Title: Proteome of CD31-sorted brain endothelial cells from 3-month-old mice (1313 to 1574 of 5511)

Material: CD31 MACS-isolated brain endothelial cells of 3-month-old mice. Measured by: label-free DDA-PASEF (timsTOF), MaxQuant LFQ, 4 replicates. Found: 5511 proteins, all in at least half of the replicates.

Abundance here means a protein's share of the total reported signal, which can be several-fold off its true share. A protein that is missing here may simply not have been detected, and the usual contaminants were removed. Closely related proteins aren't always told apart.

gene	accession	protein_name	amount (%)
Inpp1	P49442	Inositol polyphosphate 1-phosphatase	0.016
Mtnd1	P03888	NADH-ubiquinone oxidoreductase chain 1	0.016
Marchf5	Q3KNM2	E3 ubiquitin-protein ligase MARCHF5	0.016
Eif4g1	Q6NZJ6	Eukaryotic translation initiation factor 4 gamma 1	0.016
Arhgef1	Q61210	Rho guanine nucleotide exchange factor 1	0.016
Cuta	Q9CQ89	Protein CutA	0.016
Cd9	P40240	CD9 antigen	0.016
S100b	P50114	Protein S100-B	0.016
Snrpb/Snrpn	P27048	Small nuclear ribonucleoprotein-associated protein B	0.016
Trappc2l	Q9JME7	Trafficking protein particle complex subunit 2-like protein	0.016
Clip1	Q922J3	CAP-Gly domain-containing linker protein 1	0.016
Raly	Q64012	RNA-binding protein Raly	0.016
Nipsnap1	O55125	Protein NipSnap homolog 1	0.016
Impa1	O55023	Inositol monophosphatase 1	0.016
Eif4a1	P60843	Eukaryotic initiation factor 4A-I	0.016
Isg15	Q64339	Ubiquitin-like protein ISG15	0.016
Dynlt1	P51807	Dynein light chain Tctex-type 1	0.016
Prep	Q9QUR6	Prolyl endopeptidase	0.016
Ppm1g	Q61074	Protein phosphatase 1G	0.016
Lcp1	Q61233	Plastin-2	0.016
Emc3	Q99KI3	ER membrane protein complex subunit 3	0.016
Nlrx1	Q3TL44	NLR family member X1	0.016
Phip	Q8VDD9	PH-interacting protein	0.016
Snrnp70	Q62376	U1 small nuclear ribonucleoprotein 70 kDa	0.016
Faf2	Q3TDN2	FAS-associated factor 2	0.016
Hmgcs2	P54869	Hydroxymethylglutaryl-CoA synthase, mitochondrial	0.016
Dnaja2	Q9QYJ0	DnaJ homolog subfamily A member 2	0.016
Ctcf	Q61164	Transcriptional repressor CTCF	0.016
Cse1l	Q9ERK4	Exportin-2	0.016
Opa1	P58281	Dynamin-like GTPase OPA1, mitochondrial	0.016
Arl8a	Q8VEH3	ADP-ribosylation factor-like protein 8A	0.016
Myef2	Q8C854	Myelin expression factor 2	0.016
Higd1b	Q99JY6	HIG1 domain family member 1B	0.016
Dars1	Q922B2	Aspartate--tRNA ligase, cytoplasmic	0.016
Praf2	Q9JIG8	PRA1 family protein 2	0.016
Mul1	Q8VCM5	Mitochondrial ubiquitin ligase activator of NFKB 1	0.016
Dmd	P11531	Dystrophin	0.016
Tbc1d2	B1AVH7	TBC1 domain family member 2A	0.016
Ptgr3	Q8BGC4	Prostaglandin reductase-3	0.016
Nudt21	Q9CQF3	Cleavage and polyadenylation specificity factor subunit 5	0.016
Rap1gds1	E9Q912	Rap1 GTPase-GDP dissociation stimulator 1	0.016
Aoc3	O70423	Amine oxidase [copper-containing] 3	0.016
Lsm3	P62311	U6 snRNA-associated Sm-like protein LSm3	0.016
Atp6v0a1	Q9Z1G4	V-type proton ATPase 116 kDa subunit a 1	0.016
Tmx2	Q9D710	Thioredoxin-related transmembrane protein 2	0.016
Fhl1	P97447	Four and a half LIM domains protein 1	0.016
Cyfip1	Q7TMB8	Cytoplasmic FMR1-interacting protein 1	0.016
Celf1	P28659	CUGBP Elav-like family member 1	0.016
Tsn	Q62348	Translin	0.016
Daglb	Q91WC9	Diacylglycerol lipase-beta	0.016
Ddx46	Q569Z5	Probable ATP-dependent RNA helicase DDX46	0.016
Sephs1	Q8BH69	Selenide, water dikinase 1	0.016
Hpcal1	P62748	Hippocalcin-like protein 1	0.016
Smarca5	Q91ZW3	SWI/SNF-related matrix-associated actin-dependent regulator of chromatin subfamily A member 5	0.016
Fnbp1l	Q8K012	Formin-binding protein 1-like	0.016
Serbp1	Q9CY58	SERPINE1 mRNA-binding protein 1	0.016
Dag1	Q62165	Dystroglycan 1	0.016
Myo6	Q64331	Unconventional myosin-VI	0.016
Pacs1	Q8K212	Phosphofurin acidic cluster sorting protein 1	0.016
App	P12023	Amyloid-beta precursor protein	0.016
Psmd5	Q8BJY1	26S proteasome non-ATPase regulatory subunit 5	0.016
Bad	Q61337	Bcl2-associated agonist of cell death	0.016
Ndufb5	Q9CQH3	NADH dehydrogenase [ubiquinone] 1 beta subcomplex subunit 5, mitochondrial	0.016
Rtn1	Q8K0T0	Reticulon-1	0.016
Uqcc2	Q9CQY6	Ubiquinol-cytochrome c reductase complex assembly factor 2	0.016
Txnl1	Q8CDN6	Thioredoxin-like protein 1	0.016
Smg1	Q8BKX6	Serine/threonine-protein kinase SMG1	0.016
Stim1	P70302	Stromal interaction molecule 1	0.016
Ifi35	Q9D8C4	Interferon-induced 35 kDa protein homolog	0.016
Eif2s2	Q99L45	Eukaryotic translation initiation factor 2 subunit 2	0.015
Hibch	Q8QZS1	3-hydroxyisobutyryl-CoA hydrolase, mitochondrial	0.015
Rbx1	P62878	E3 ubiquitin-protein ligase RBX1	0.015
Glb1	P23780	Beta-galactosidase	0.015
Sf3a2	Q62203	Splicing factor 3A subunit 2	0.015
Sf3a1	Q8K4Z5	Splicing factor 3A subunit 1	0.015
Nme1	P15532	Nucleoside diphosphate kinase A	0.015
Stt3b	Q3TDQ1	Dolichyl-diphosphooligosaccharide--protein glycosyltransferase subunit STT3B	0.015
Paics	Q9DCL9	Bifunctional phosphoribosylaminoimidazole carboxylase/phosphoribosylaminoimidazole succinocarboxamide synthetase	0.015
Iqsec1	Q8R0S2	IQ motif and SEC7 domain-containing protein 1	0.015
Sec61a1	P61620	Protein transport protein Sec61 subunit alpha isoform 1	0.015
Cyrib	Q921M7	CYFIP-related Rac1 interactor B	0.015
Ufm1	P61961	Ubiquitin-fold modifier 1	0.015
Ddx6	P54823	Probable ATP-dependent RNA helicase DDX6	0.015
Tmem33	Q9CR67	Transmembrane protein 33	0.015
Ifitm3	Q9CQW9	Interferon-induced transmembrane protein 3	0.015
Psmd11	Q8BG32	26S proteasome non-ATPase regulatory subunit 11	0.015
Eng	Q63961	Endoglin	0.015
Sar1a	P36536	Small COPII coat GTPase SAR1A	0.015
Sgpl1	Q8R0X7	Sphingosine-1-phosphate lyase 1	0.015
Bri3bp	Q8BXV2	BRI3-binding protein	0.015
Ube2i	P63280	SUMO-conjugating enzyme UBC9	0.015
Rala	P63321	Ras-related protein Ral-A	0.015
Cd34	Q64314	Hematopoietic progenitor cell antigen CD34	0.015
Eif3c	Q8R1B4	Eukaryotic translation initiation factor 3 subunit C	0.015
Sf1	Q64213	Splicing factor 1	0.015
Nme3	Q9WV85	Nucleoside diphosphate kinase 3	0.015
Gnb4	P29387	Guanine nucleotide-binding protein subunit beta-4	0.015
Crat	P47934	Carnitine O-acetyltransferase	0.015
Nop58	Q6DFW4	Nucleolar protein 58	0.015
Sec24c	G3X972	SEC24 homolog C, COPII coat complex component	0.015
Erlin1	Q91X78	Erlin-1	0.015
Snx6	Q6P8X1	Sorting nexin-6	0.015
Huwe1	Q7TMY8	E3 ubiquitin-protein ligase HUWE1	0.015
Lzic	Q8K3C3	Protein LZIC	0.015
Txndc5	Q91W90	Thioredoxin domain-containing protein 5	0.015
Tuba1c	P68373	Tubulin alpha-1C chain	0.015
Sdf2	Q9DCT5	Stromal cell-derived factor 2	0.015
Serpinb6b	O08804	NK13	0.015
Cbr2	P08074	Carbonyl reductase [NADPH] 2	0.015
Ube2m	P61082	NEDD8-conjugating enzyme Ubc12	0.015
Psmb7	P70195	Proteasome subunit beta type-7	0.015
Stx1b	P61264	Syntaxin-1B	0.015
Top2b	Q64511	DNA topoisomerase 2-beta	0.015
Rars1	Q9D0I9	Arginine--tRNA ligase, cytoplasmic	0.015
Sub1	P11031	Activated RNA polymerase II transcriptional coactivator p15	0.015
Asrgl1	Q8C0M9	Isoaspartyl peptidase/L-asparaginase	0.015
Atp6v0d1	P51863	V-type proton ATPase subunit d 1	0.015
Get3	O54984	ATPase GET3	0.015
Cfap54	Q8C6S9	Cilia- and flagella-associated protein 54	0.015
Nfya	P23708	Nuclear transcription factor Y subunit alpha	0.015
Apex1	P28352	DNA repair nuclease/redox regulator APEX1	0.015
Sntb2	Q61235	Beta-2-syntrophin	0.015
Macf1	Q9QXZ0	Microtubule-actin cross-linking factor 1, isoforms 1/2/3/4	0.015
Cryzl2	Q3UNZ8	Quinone oxidoreductase-like protein 2	0.015
Slfn5	Q8CBA2	Schlafen family member 5	0.015
Pmpcb	Q9CXT8	Mitochondrial-processing peptidase subunit beta	0.015
Kpna4	O35343	Importin subunit alpha-3	0.015
Bpnt2	Q80V26	Golgi-resident adenosine 3',5'-bisphosphate 3'-phosphatase	0.015
Emc7	Q9EP72	Endoplasmic reticulum membrane protein complex subunit 7	0.015
Tmx4	Q8C0L0	Thioredoxin-related transmembrane protein 4	0.015
Cul1	Q9WTX6	Cullin-1	0.015
Stt3a	P46978	Dolichyl-diphosphooligosaccharide--protein glycosyltransferase subunit STT3A	0.015
Rnps1	Q99M28	RNA-binding protein with serine-rich domain 1	0.015
Lsm4	Q9QXA5	U6 snRNA-associated Sm-like protein LSm4	0.015
Gbp3	Q61107	Guanylate-binding protein 3	0.015
Ppp1r2	Q9DCL8	Protein phosphatase inhibitor 2	0.015
Ero1a	Q8R180	ERO1-like protein alpha	0.015
Ppp1r7	Q3UM45	Protein phosphatase 1 regulatory subunit 7	0.015
Eif3l	Q8QZY1	Eukaryotic translation initiation factor 3 subunit L	0.015
Abcf1	Q6P542	ATP-binding cassette sub-family F member 1	0.015
Ctsz	Q9WUU7	Cathepsin Z	0.014
Ace	P09470	Angiotensin-converting enzyme	0.014
Cbx5	Q61686	Chromobox protein homolog 5	0.014
Ola1	Q9CZ30	Obg-like ATPase 1	0.014
Slc4a4	O88343	Electrogenic sodium bicarbonate cotransporter 1	0.014
Smcr8	Q3UMB5	Guanine nucleotide exchange protein SMCR8	0.014
Btf3	Q64152	Transcription factor BTF3	0.014
Tmem30a	Q8VEK0	Cell cycle control protein 50A	0.014
Emc4	Q9CZX9	ER membrane protein complex subunit 4	0.014
Galk1	Q9R0N0	Galactokinase	0.014
Chmp4b	Q9D8B3	Charged multivesicular body protein 4b	0.014
Snx1	Q9WV80	Sorting nexin-1	0.014
Lpcat2	Q8BYI6	Lysophosphatidylcholine acyltransferase 2	0.014
Timm44	O35857	Mitochondrial import inner membrane translocase subunit TIM44	0.014
Basp1	Q91XV3	Brain acid soluble protein 1	0.014
Nudc	O35685	Nuclear migration protein nudC	0.014
Cd93	O89103	Complement component C1q receptor	0.014
Elovl5	Q8BHI7	Very long chain fatty acid elongase 5	0.014
Mta2	Q9R190	Metastasis-associated protein MTA2	0.014
Mavs	Q8VCF0	Mitochondrial antiviral-signaling protein	0.014
Arxes2/Arxes1	C0HK80	Adipocyte-related X-chromosome expressed sequence 2	0.014
Nedd4	P46935	E3 ubiquitin-protein ligase NEDD4	0.014
Cdc73	Q8JZM7	Parafibromin	0.014
Gdpd1	Q9CRY7	Lysophospholipase D GDPD1	0.014
Gtf2i	Q9ESZ8	General transcription factor II-I	0.014
Ppp1r12a	Q9DBR7	Protein phosphatase 1 regulatory subunit 12A	0.014
Cdk5	P49615	Cyclin-dependent kinase 5	0.014
Pdcd6	P12815	Programmed cell death protein 6	0.014
Atp8a1	P70704	Phospholipid-transporting ATPase IA	0.014
H3-3a/H3-5	P84244	Histone H3.3	0.014
Ccdc47	Q9D024	PAT complex subunit CCDC47	0.014
Atp6v0c	P63082	V-type proton ATPase 16 kDa proteolipid subunit c	0.014
Acsl1	P41216	Long-chain-fatty-acid--CoA ligase 1	0.014
Sae1	Q9R1T2	SUMO-activating enzyme subunit 1	0.014
Nt5c2	Q3V1L4	Cytosolic purine 5'-nucleotidase	0.014
Gfap	P03995	Glial fibrillary acidic protein	0.014
Eml1	Q05BC3	Echinoderm microtubule-associated protein-like 1	0.014
Tomm40	Q9QYA2	Mitochondrial import receptor subunit TOM40 homolog	0.014
Ccar1	Q8CH18	Cell division cycle and apoptosis regulator protein 1	0.014
Adss2	P46664	Adenylosuccinate synthetase isozyme 2	0.014
Nup188	Q6ZQH8	Nucleoporin NUP188	0.014
Mecr	Q9DCS3	Enoyl-[acyl-carrier-protein] reductase, mitochondrial	0.014
Slc25a20	Q9Z2Z6	Mitochondrial carnitine/acylcarnitine carrier protein	0.014
Eif3i	Q9QZD9	Eukaryotic translation initiation factor 3 subunit I	0.014
Hmgn5	Q9JL35	High mobility group nucleosome-binding domain-containing protein 5	0.014
Ctbs	Q8R242	Di-N-acetylchitobiase	0.014
Tnks1bp1	P58871	182 kDa tankyrase-1-binding protein	0.014
Nup85	Q8R480	Nuclear pore complex protein Nup85	0.014
Glg1	Q61543	Golgi apparatus protein 1	0.014
Nfu1	Q9QZ23	NFU1 iron-sulfur cluster scaffold homolog, mitochondrial	0.014
Sparcl1	P70663	SPARC-like protein 1	0.014
Snx3	O70492	Sorting nexin-3	0.014
Necap2	Q9D1J1	Adaptin ear-binding coat-associated protein 2	0.014
Mtnd5	P03921	NADH-ubiquinone oxidoreductase chain 5	0.014
Rbm14	Q8C2Q3	RNA-binding protein 14	0.014
Dnajc3	Q91YW3	DnaJ homolog subfamily C member 3	0.014
Slc30a1	Q60738	Proton-coupled zinc antiporter SLC30A1	0.014
Psmd12	Q9D8W5	26S proteasome non-ATPase regulatory subunit 12	0.014
Vps26a	P40336	Vacuolar protein sorting-associated protein 26A	0.014
Anapc2	Q8BZQ7	Anaphase-promoting complex subunit 2	0.014
Cept1	Q8BGS7	Choline/ethanolaminephosphotransferase 1	0.014
Dad1	P61804	Dolichyl-diphosphooligosaccharide--protein glycosyltransferase subunit DAD1	0.014
Arid4a	F8VPQ2	AT-rich interactive domain-containing protein 4A	0.014
Timm50	Q9D880	Mitochondrial import inner membrane translocase subunit TIM50	0.014
Kcnj13	P86046	Inward rectifier potassium channel 13	0.014
Cab39l	Q9DB16	Calcium-binding protein 39-like	0.014
Bag3	Q9JLV1	BAG family molecular chaperone regulator 3	0.014
Atp2b1	G5E829	Plasma membrane calcium-transporting ATPase 1	0.014
Spcs1	Q9D958	Signal peptidase complex subunit 1	0.014
Fam98b	Q80VD1	Protein FAM98B	0.014
Specc1	Q5SXY1	Cytospin-B	0.014
Tspan14	Q8QZY6	Tetraspanin-14	0.014
Atp2b2	Q9R0K7	Plasma membrane calcium-transporting ATPase 2	0.014
Msi2	Q920Q6	RNA-binding protein Musashi homolog 2	0.014
Cnpy3	Q9DAU1	Protein canopy homolog 3	0.014
Tln2	Q71LX4	Talin-2	0.014
Nckap1	P28660	Nck-associated protein 1	0.014
Actr10	Q9QZB7	Actin-related protein 10	0.014
Ahcyl1	Q80SW1	S-adenosylhomocysteine hydrolase-like protein 1	0.014
Scfd1	Q8BRF7	Sec1 family domain-containing protein 1	0.013
Eif3e	P60229	Eukaryotic translation initiation factor 3 subunit E	0.013
Mvp	Q9EQK5	Major vault protein	0.013
Rps23	P62267	Small ribosomal subunit protein uS12	0.013
Pip4k2c	Q91XU3	Phosphatidylinositol 5-phosphate 4-kinase type-2 gamma	0.013
Nudt9	Q8BVU5	ADP-ribose pyrophosphatase, mitochondrial	0.013
Mindy1	Q76LS9	Ubiquitin carboxyl-terminal hydrolase MINDY-1	0.013
Arpc1a	Q9R0Q6	Actin-related protein 2/3 complex subunit 1A	0.013
Tapbp	Q9R233	Tapasin	0.013
Armc10	Q9D0L7	Armadillo repeat-containing protein 10	0.013
Arl3	Q9WUL7	ADP-ribosylation factor-like protein 3	0.013
Tomm70	Q9CZW5	Mitochondrial import receptor subunit TOM70	0.013
Eps8l2	Q99K30	Epidermal growth factor receptor kinase substrate 8-like protein 2	0.013
Mfsd2a	Q9DA75	Sodium-dependent lysophosphatidylcholine symporter 1	0.013
Atp2a3	Q64518	Sarcoplasmic/endoplasmic reticulum calcium ATPase 3	0.013
Psmd4	O35226	26S proteasome non-ATPase regulatory subunit 4	0.013
Alg2	Q9DBE8	Alpha-1,3/1,6-mannosyltransferase ALG2	0.013
Nqo2	Q9JI75	Ribosyldihydronicotinamide dehydrogenase [quinone]	0.013
Limch1	Q3UH68	LIM and calponin homology domains-containing protein 1	0.013
Brk1	Q91VR8	Protein BRICK1	0.013
Bcas2	Q9D287	Pre-mRNA-splicing factor SPF27	0.013
Farp1	F8VPU2	FERM, ARHGEF and pleckstrin domain-containing protein 1	0.013
Lamtor1	Q9CQ22	Ragulator complex protein LAMTOR1	0.013
Slc25a22	Q9D6M3	Mitochondrial glutamate carrier 1	0.013
Sdf2l1	Q9ESP1	Stromal cell-derived factor 2-like protein 1	0.013
Cops2	P61202	COP9 signalosome complex subunit 2	0.013
Sp100	O35892	Nuclear autoantigen Sp-100	0.013
Snta1	Q61234	Alpha-1-syntrophin	0.013
Uso1	Q9Z1Z0	General vesicular transport factor p115	0.013
Tars1	Q9D0R2	Threonine--tRNA ligase 1, cytoplasmic	0.013
Mid1	O70583	E3 ubiquitin-protein ligase Midline-1	0.013
Gbe1	Q9D6Y9	1,4-alpha-glucan-branching enzyme	0.013
Epn2	Q8CHU3	Epsin-2	0.013
Abcd3	P55096	ATP-binding cassette sub-family D member 3	0.013
Dhrs7	Q9CXR1	Dehydrogenase/reductase SDR family member 7	0.013
Chtop	Q9CY57	Chromatin target of PRMT1 protein	0.013
Gls	D3Z7P3	Glutaminase kidney isoform, mitochondrial	0.013
Dync1li1	Q8R1Q8	Cytoplasmic dynein 1 light intermediate chain 1	0.013
Arhgef2	Q60875	Rho guanine nucleotide exchange factor 2	0.013
Tra2a	Q6PFR5	Transformer-2 protein homolog alpha	0.013
Slc27a1	Q60714	Long-chain fatty acid transport protein 1	0.013
Tbc1d4	Q8BYJ6	TBC1 domain family member 4	0.013
Gbp5	Q8CFB4	Guanylate-binding protein 5	0.013